**Os07g0585100 (Os07g0585100 protein), Oryza sativa**

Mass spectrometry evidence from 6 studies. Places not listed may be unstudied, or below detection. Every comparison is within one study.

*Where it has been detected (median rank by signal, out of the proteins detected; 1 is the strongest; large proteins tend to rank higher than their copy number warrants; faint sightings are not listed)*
- seedling; no. 1800 of 4200 (1 study)
- shoot (Oryza sativa with Rhizoctonia solani); no. 2500 of 4300 (1 study)
- seed; no. 3100 of 6000 (1 study)
- shoot; no. 2800 of 4300 (1 study)
- leaf; no. 3800 of 7500 (3 studies, 3100 to 4000)

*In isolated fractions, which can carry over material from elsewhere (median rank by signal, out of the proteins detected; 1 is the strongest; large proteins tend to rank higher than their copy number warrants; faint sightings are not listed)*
- shoot, extracellular vesicles; no. 660 of 3900 (1 study)
- leaf sheath, plasma membrane; no. 480 of 1900 (1 study)
- shoot, extracellular vesicles (Oryza sativa with Rhizoctonia solani); no. 760 of 3300 (1 study)